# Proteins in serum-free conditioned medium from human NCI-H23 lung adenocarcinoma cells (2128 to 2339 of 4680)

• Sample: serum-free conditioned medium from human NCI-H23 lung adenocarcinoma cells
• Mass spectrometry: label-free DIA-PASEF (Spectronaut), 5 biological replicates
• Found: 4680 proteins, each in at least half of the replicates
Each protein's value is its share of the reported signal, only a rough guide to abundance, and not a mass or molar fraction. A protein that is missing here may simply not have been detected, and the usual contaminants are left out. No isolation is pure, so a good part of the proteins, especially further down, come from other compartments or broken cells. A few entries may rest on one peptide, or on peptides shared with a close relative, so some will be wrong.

2128. Kinesin light chain 2 (KLC2) [Q9H0B6]  49 ppm
2129. Contactin-1 (CNTN1) [Q12860]  49 ppm
2130. ADP-ribosylation factor-like protein 3 (ARL3) [P36405]  49 ppm
2131. Neuronal cell adhesion molecule (NRCAM) [Q92823]  49 ppm, detected in 4 of 5
2132. Ras-related protein Ral-A (RALA) [P11233]  49 ppm
2133. TBC1 domain family member 10A (TBC1D10A) [Q9BXI6]  49 ppm, detected in 4 of 5
2134. Betaine--homocysteine S-methyltransferase 1 (BHMT) [Q93088]  49 ppm, detected in 4 of 5
2135. Interleukin-6 receptor subunit beta (IL6ST) [P40189]  49 ppm
2136. Serine/threonine-protein phosphatase 2B catalytic subunit gamma isoform (PPP3CC) [P48454]  49 ppm
2137. Mitochondrial import receptor subunit TOM70 (TOMM70) [O94826]  49 ppm
2138. Sortilin (SORT1) [Q99523]  49 ppm
2139. Isoleucine--tRNA ligase, mitochondrial (IARS2) [Q9NSE4]  49 ppm
2140. Lysosomal alpha-mannosidase (MAN2B1) [O00754]  49 ppm
2141. DNA-directed RNA polymerase II subunit RPB7 (POLR2G) [P62487]  48 ppm
2142. Gephyrin (GPHN) [Q9NQX3]  48 ppm
2143. pre-mRNA 3' end processing protein WDR33 (WDR33) [Q9C0J8]  48 ppm
2144. Parafibromin (CDC73) [Q6P1J9]  48 ppm
2145. Nuclear receptor 2C2-associated protein (NR2C2AP) [Q86WQ0]  48 ppm
2146. Protein farnesyltransferase subunit beta (FNTB) [P49356]  48 ppm
2147. Guanine deaminase (GDA) [Q9Y2T3]  48 ppm
2148. Carbonic anhydrase-related protein 11 (CA11) [O75493]  48 ppm
2149. Biogenesis of lysosome-related organelles complex 1 subunit 2 (BLOC1S2) [Q6QNY1]  48 ppm, detected in 3 of 5
2150. Extracellular serine/threonine protein kinase FAM20C (FAM20C) [Q8IXL6]  48 ppm, detected in 4 of 5
2151. Ubiquitin-like protein 5 (UBL5) [Q9BZL1]  48 ppm
2152. SWI/SNF-related matrix-associated actin-dependent regulator of chromatin subfamily B member 1 (SMARCB1) [Q12824]  48 ppm
2153. Enhancer of mRNA-decapping protein 4 (EDC4) [Q6P2E9]  48 ppm
2154. Beta-glucuronidase (GUSB) [P08236]  48 ppm
2155. Argininosuccinate lyase (ASL) [P04424]  48 ppm
2156. WD repeat-containing protein 18 (WDR18) [Q9BV38]  48 ppm
2157. Neurabin-2 (PPP1R9B) [Q96SB3]  48 ppm
2158. Signal recognition particle subunit SRP54 (SRP54) [P61011]  48 ppm
2159. Serine/arginine-rich splicing factor 6 (SRSF6) [Q13247]  48 ppm
2160. Peptidylprolyl isomerase domain and WD repeat-containing protein 1 (PPWD1) [Q96BP3]  48 ppm
2161. Kinesin-like protein KIF2C (KIF2C) [Q99661]  48 ppm
2162. Splicing factor C9orf78 (C9orf78) [Q9NZ63]  48 ppm
2163. Multiple coagulation factor deficiency protein 2 (MCFD2) [Q8NI22]  47 ppm
2164. Plexin-A1 (PLXNA1) [Q9UIW2]  47 ppm
2165. Coordinator of PRMT5 and differentiation stimulator (COPRS) [Q9NQ92]  47 ppm
2166. CCN family member 3 (CCN3) [P48745]  47 ppm
2167. Gem-associated protein 6 (GEMIN6) [Q8WXD5]  47 ppm
2168. Kynurenine--oxoglutarate transaminase 3 (KYAT3) [Q6YP21]  47 ppm
2169. Pyruvate dehydrogenase E1 component subunit beta, mitochondrial (PDHB) [P11177]  47 ppm
2170. Calponin-3 (CNN3) [Q15417]  47 ppm
2171. Syntaxin-binding protein 2 (STXBP2) [Q15833]  47 ppm
2172. Pyrroline-5-carboxylate reductase 1, mitochondrial (PYCR1) [P32322]  47 ppm
2173. Geranylgeranyl transferase type-1 subunit beta (PGGT1B) [P53609]  47 ppm
2174. General transcription factor IIF subunit 2 (GTF2F2) [P13984]  47 ppm
2175. Sodium/potassium-transporting ATPase subunit beta-1 (ATP1B1) [P05026]  47 ppm
2176. Platelet-derived growth factor subunit A (PDGFA) [P04085]  47 ppm, detected in 4 of 5
2177. Sodium bicarbonate cotransporter 3 (SLC4A7) [Q9Y6M7]  47 ppm
2178. MICOS complex subunit MIC26 (APOO) [Q9BUR5]  47 ppm, detected in 4 of 5
2179. rRNA 2'-O-methyltransferase fibrillarin (FBL) [P22087]  47 ppm
2180. U3 small nucleolar RNA-associated protein 4 homolog (UTP4) [Q969X6]  47 ppm
2181. KIF-binding protein (KIFBP) [Q96EK5]  47 ppm
2182. Mitochondrial import inner membrane translocase subunit Tim10 (TIMM10) [P62072]  47 ppm
2183. Nuclear pore complex protein Nup205 (NUP205) [Q92621]  47 ppm
2184. ATP-dependent zinc metalloprotease YME1L1 (YME1L1) [Q96TA2]  47 ppm
2185. Inositol monophosphatase 2 (IMPA2) [O14732]  47 ppm, detected in 4 of 5
2186. Large ribosomal subunit protein P1 (RPLP1) [P05386]  47 ppm
2187. E3 ubiquitin-protein ligase UHRF1 (UHRF1) [Q96T88]  47 ppm
2188. Negative elongation factor E (NELFE) [P18615]  47 ppm
2189. Trifunctional enzyme subunit alpha, mitochondrial (HADHA) [P40939]  47 ppm
2190. Protein transport protein Sec23B (SEC23B) [Q15437]  47 ppm
2191. Exportin-4 (XPO4) [Q9C0E2]  47 ppm
2192. Immunoglobulin-binding protein 1 (IGBP1) [P78318]  47 ppm
2193. RNA-binding protein 25 (RBM25) [P49756]  47 ppm
2194. High mobility group protein HMGI-C (HMGA2) [P52926]  47 ppm
2195. Translation initiation factor eIF2 assembly protein (CDC123) [O75794]  47 ppm
2196. SWI/SNF-related matrix-associated actin-dependent regulator of chromatin subfamily E member 1 (SMARCE1) [Q969G3]  47 ppm
2197. Heterochromatin protein 1-binding protein 3 (HP1BP3) [Q5SSJ5]  47 ppm
2198. TSC22 domain family protein 2 (TSC22D2) [O75157]  46 ppm
2199. Tether containing UBX domain for GLUT4 (ASPSCR1) [Q9BZE9]  46 ppm
2200. Carbonic anhydrase 2 (CA2) [P00918]  46 ppm
2201. AP-2 complex subunit alpha-2 (AP2A2) [O94973]  46 ppm
2202. Stromal cell-derived factor 2-like protein 1 (SDF2L1) [Q9HCN8]  46 ppm
2203. F-box only protein 22 (FBXO22) [Q8NEZ5]  46 ppm
2204. Glucoside xylosyltransferase 1 (GXYLT1) [Q4G148]  46 ppm
2205. General transcription factor IIF subunit 1 (GTF2F1) [P35269]  46 ppm
2206. Cytokine receptor-like factor 3 (CRLF3) [Q8IUI8]  46 ppm
2207. Rho-associated protein kinase 2 (ROCK2) [O75116]  46 ppm
2208. tRNA (guanine-N(7)-)-methyltransferase non-catalytic subunit WDR4 (WDR4) [P57081]  46 ppm
2209. Diphosphoinositol polyphosphate phosphohydrolase 3-alpha (NUDT10/NUDT11) [Q8NFP7]  46 ppm
2210. Eukaryotic translation initiation factor 3 subunit M (EIF3M) [Q7L2H7]  46 ppm
2211. Nucleolar and spindle-associated protein 1 (NUSAP1) [Q9BXS6]  46 ppm
2212. Glutaminase kidney isoform, mitochondrial (GLS) [O94925]  46 ppm
2213. Zinc finger CCCH domain-containing protein 14 (ZC3H14) [Q6PJT7]  46 ppm
2214. Golgi apparatus protein 1 (GLG1) [Q92896]  46 ppm
2215. Proliferation marker protein Ki-67 (MKI67) [P46013]  46 ppm
2216. GTP:AMP phosphotransferase AK3, mitochondrial (AK3) [Q9UIJ7]  46 ppm
2217. Oxygen-dependent coproporphyrinogen-III oxidase, mitochondrial (CPOX) [P36551]  46 ppm
2218. Gamma-enolase (ENO2) [P09104]  46 ppm
2219. RNA polymerase II subunit A C-terminal domain phosphatase SSU72 (SSU72) [Q9NP77]  46 ppm
2220. Signal peptide peptidase-like 2C (SPPL2C) [Q8IUH8]  46 ppm, detected in 4 of 5
2221. Histone-lysine N-methyltransferase EHMT2 (EHMT2) [Q96KQ7]  46 ppm, detected in 4 of 5
2222. Polypeptide N-acetylgalactosaminyltransferase 6 (GALNT6) [Q8NCL4]  46 ppm
2223. Hemicentin-1 (HMCN1) [Q96RW7]  46 ppm, detected in 4 of 5
2224. Cytoplasmic aconitate hydratase (ACO1) [P21399]  46 ppm
2225. E3 ubiquitin-protein ligase TRIM33 (TRIM33) [Q9UPN9]  46 ppm
2226. Mitochondrial import inner membrane translocase subunit Tim8 B (TIMM8B) [Q9Y5J9]  46 ppm
2227. Spliceosome associated factor 3, U4/U6 recycling protein (SART3) [Q15020]  46 ppm
2228. tRNA wybutosine-synthesizing protein 5 (TYW5) [A2RUC4]  45 ppm
2229. Thioredoxin, mitochondrial (TXN2) [Q99757]  45 ppm
2230. Calcium homeostasis endoplasmic reticulum protein (CHERP) [Q8IWX8]  45 ppm
2231. Phospholipase B-like 1 (PLBD1) [Q6P4A8]  45 ppm
2232. Integrin alpha-V (ITGAV) [P06756]  45 ppm
2233. DNA topoisomerase 1 (TOP1) [P11387]  45 ppm
2234. Putative RNA-binding protein Luc7-like 1 (LUC7L) [Q9NQ29]  45 ppm
2235. EKC/KEOPS complex subunit TP53RK (TP53RK) [Q96S44]  45 ppm
2236. CAP-Gly domain-containing linker protein 1 (CLIP1) [P30622]  45 ppm
2237. Melanotransferrin (MELTF) [P08582]  45 ppm
2238. Annexin A4 (ANXA4) [P09525]  45 ppm
2239. Deoxycytidylate deaminase (DCTD) [P32321]  45 ppm
2240. U4/U6 small nuclear ribonucleoprotein Prp4 (PRPF4) [O43172]  45 ppm
2241. EH domain-containing protein 1 (EHD1) [Q9H4M9]  45 ppm
2242. Phosphoribosyl pyrophosphate synthase-associated protein 2 (PRPSAP2) [O60256]  45 ppm
2243. N-acetyllactosaminide beta-1,3-N-acetylglucosaminyltransferase 2 (B3GNT2) [Q9NY97]  45 ppm
2244. Prostaglandin reductase 2 (PTGR2) [Q8N8N7]  45 ppm
2245. Protein O-mannose kinase (POMK) [Q9H5K3]  45 ppm
2246. Ubiquitin-like-conjugating enzyme ATG3 (ATG3) [Q9NT62]  45 ppm
2247. Protein PAXX (PAXX) [Q9BUH6]  45 ppm
2248. Protein HGH1 homolog (HGH1) [Q9BTY7]  45 ppm
2249. Ribonuclease 4 (RNASE4) [P34096]  45 ppm
2250. Interleukin-13 receptor subunit alpha-1 (IL13RA1) [P78552]  45 ppm
2251. BAG family molecular chaperone regulator 3 (BAG3) [O95817]  45 ppm
2252. Collagen alpha-1(IV) chain (COL4A1) [P02462]  45 ppm
2253. Kunitz-type protease inhibitor 1 (SPINT1) [O43278]  45 ppm
2254. E3 ubiquitin-protein ligase ARIH1 (ARIH1) [Q9Y4X5]  45 ppm
2255. Ubiquitin carboxyl-terminal hydrolase 15 (USP15) [Q9Y4E8]  45 ppm
2256. rRNA N(6)-adenosine-methyltransferase METTL5 (METTL5) [Q9NRN9]  45 ppm
2257. DNA polymerase delta subunit 3 (POLD3) [Q15054]  45 ppm
2258. Protein BRICK1 (BRK1) [Q8WUW1]  44 ppm
2259. Aconitate hydratase, mitochondrial (ACO2) [Q99798]  44 ppm
2260. Cyclic GMP-AMP synthase (CGAS) [Q8N884]  44 ppm
2261. Serine/threonine-protein kinase Nek9 (NEK9) [Q8TD19]  44 ppm
2262. Ubiquitin-associated protein 2 (UBAP2) [Q5T6F2]  44 ppm
2263. Toll-interacting protein (TOLLIP) [Q9H0E2]  44 ppm
2264. Cytochrome c oxidase subunit 4 isoform 1, mitochondrial (COX4I1) [P13073]  44 ppm
2265. DNA repair protein RAD50 (RAD50) [Q92878]  44 ppm
2266. Thioredoxin reductase 2, mitochondrial (TXNRD2) [Q9NNW7]  44 ppm
2267. Rho guanine nucleotide exchange factor 1 (ARHGEF1) [Q92888]  44 ppm
2268. Regulator of G-protein signaling 10 (RGS10) [O43665]  44 ppm
2269. ADP-ribosylation factor GTPase-activating protein 1 (ARFGAP1) [Q8N6T3]  44 ppm
2270. Glycogen synthase kinase-3 alpha (GSK3A) [P49840]  44 ppm
2271. Isocitrate dehydrogenase [NAD] subunit alpha, mitochondrial (IDH3A) [P50213]  44 ppm
2272. Splicing factor 3B subunit 6 (SF3B6) [Q9Y3B4]  44 ppm
2273. Phostensin (PPP1R18) [Q6NYC8]  44 ppm
2274. EH domain-containing protein 3 (EHD3) [Q9NZN3]  44 ppm
2275. BAR/IMD domain-containing adapter protein 2-like 1 (BAIAP2L1) [Q9UHR4]  44 ppm
2276. DNA polymerase epsilon subunit 4 (POLE4) [Q9NR33]  44 ppm
2277. Inosine triphosphate pyrophosphatase (ITPA) [Q9BY32]  44 ppm
2278. Prolow-density lipoprotein receptor-related protein 1 (LRP1) [Q07954]  44 ppm
2279. Tight junction-associated protein 1 (TJAP1) [Q5JTD0]  44 ppm
2280. Craniofacial development protein 1 (CFDP1) [Q9UEE9]  44 ppm
2281. Trifunctional enzyme subunit beta, mitochondrial (HADHB) [P55084]  44 ppm
2282. E3 ubiquitin-protein ligase RNF114 (RNF114) [Q9Y508]  43 ppm
2283. Intron Large complex component GCFC2 (GCFC2) [P16383]  43 ppm
2284. Protocadherin Fat 1 (FAT1) [Q14517]  43 ppm
2285. Methylthioribulose-1-phosphate dehydratase (APIP) [Q96GX9]  43 ppm
2286. Kinesin-like protein KIF23 (KIF23) [Q02241]  43 ppm
2287. Rho-associated protein kinase 1 (ROCK1) [Q13464]  43 ppm
2288. Protein IWS1 homolog (IWS1) [Q96ST2]  43 ppm
2289. Cyclic AMP-dependent transcription factor ATF-6 beta (ATF6B) [Q99941]  43 ppm, detected in 3 of 5
2290. Nuclear pore complex protein Nup107 (NUP107) [P57740]  43 ppm
2291. Alpha-taxilin (TXLNA) [P40222]  43 ppm
2292. Kallikrein-10 (KLK10) [O43240]  43 ppm
2293. Cytosolic purine 5'-nucleotidase (NT5C2) [P49902]  43 ppm
2294. Golgi to ER traffic protein 4 homolog (GET4) [Q7L5D6]  43 ppm
2295. ADP-ribosylation factor GTPase-activating protein 2 (ARFGAP2) [Q8N6H7]  43 ppm
2296. Major prion protein (PRNP) [P04156]  43 ppm
2297. Phosphatidylinositol 4-phosphate 5-kinase type-1 alpha (PIP5K1A) [Q99755]  43 ppm
2298. Securin (PTTG1/PTTG2) [O95997]  43 ppm
2299. Double-strand-break repair protein rad21 homolog (RAD21) [O60216]  43 ppm
2300. Beta-enolase (ENO3) [P13929]  43 ppm
2301. CCR4-NOT transcription complex subunit 1 (CNOT1) [A5YKK6]  43 ppm
2302. G-rich sequence factor 1 (GRSF1) [Q12849]  43 ppm
2303. NudC domain-containing protein 3 (NUDCD3) [Q8IVD9]  43 ppm
2304. Cleavage and polyadenylation specificity factor subunit 3 (CPSF3) [Q9UKF6]  43 ppm
2305. Vesicle-fusing ATPase (NSF) [P46459]  43 ppm
2306. 2-aminoethanethiol dioxygenase (ADO) [Q96SZ5]  43 ppm
2307. D-aminoacyl-tRNA deacylase 1 (DTD1) [Q8TEA8]  43 ppm
2308. Carbonic anhydrase-related protein (CA8) [P35219]  43 ppm
2309. Lon protease homolog, mitochondrial (LONP1) [P36776]  43 ppm
2310. Arginine and glutamate-rich protein 1 (ARGLU1) [Q9NWB6]  43 ppm
2311. Ras-related protein Rab-6B (RAB6B) [Q9NRW1]  43 ppm
2312. Origin recognition complex subunit 2 (ORC2) [Q13416]  43 ppm
2313. Armadillo repeat-containing protein 8 (ARMC8) [Q8IUR7]  42 ppm
2314. Protein Red (IK) [Q13123]  42 ppm
2315. Endoribonuclease LACTB2 (LACTB2) [Q53H82]  42 ppm
2316. Probable tRNA(His) guanylyltransferase (THG1L) [Q9NWX6]  42 ppm
2317. E3 ubiquitin/ISG15 ligase TRIM25 (TRIM25) [Q14258]  42 ppm
2318. Probable RNA-binding protein 19 (RBM19) [Q9Y4C8]  42 ppm
2319. Glutathione S-transferase Mu 2 (GSTM2) [P28161]  42 ppm
2320. MICOS complex subunit MIC19 (CHCHD3) [Q9NX63]  42 ppm
2321. Thymidylate synthase (TYMS) [P04818]  42 ppm
2322. Cytoskeleton-associated protein 4 (CKAP4) [Q07065]  42 ppm
2323. Transmembrane protein 106B (TMEM106B) [Q9NUM4]  42 ppm
2324. Ubiquitin-like modifier-activating enzyme ATG7 (ATG7) [O95352]  42 ppm
2325. Cyclin-dependent kinase 5 (CDK5) [Q00535]  42 ppm
2326. DNA-directed RNA polymerases I, II, and III subunit RPABC5 (POLR2L) [P62875]  42 ppm
2327. Dihydrofolate reductase (DHFR) [P00374]  42 ppm
2328. U3 small nucleolar RNA-associated protein 14 homolog C (UTP14C) [Q5TAP6]  42 ppm
2329. Receptor-type tyrosine-protein phosphatase mu (PTPRM) [P28827]  42 ppm
2330. Methionine aminopeptidase 1 (METAP1) [P53582]  42 ppm
2331. Kinesin heavy chain isoform 5A (KIF5A) [Q12840]  42 ppm, detected in 3 of 5
2332. CUB domain-containing protein 1 (CDCP1) [Q9H5V8]  42 ppm
2333. Syntaxin-12 (STX12) [Q86Y82]  42 ppm
2334. Secernin-2 (SCRN2) [Q96FV2]  42 ppm
2335. AP2-associated protein kinase 1 (AAK1) [Q2M2I8]  42 ppm
2336. Flotillin-1 (FLOT1) [O75955]  42 ppm
2337. RING finger protein 214 (RNF214) [Q8ND24]  42 ppm
2338. Apoptotic chromatin condensation inducer in the nucleus (ACIN1) [Q9UKV3]  42 ppm
2339. Nuclear cap-binding protein subunit 3 (NCBP3) [Q53F19]  42 ppm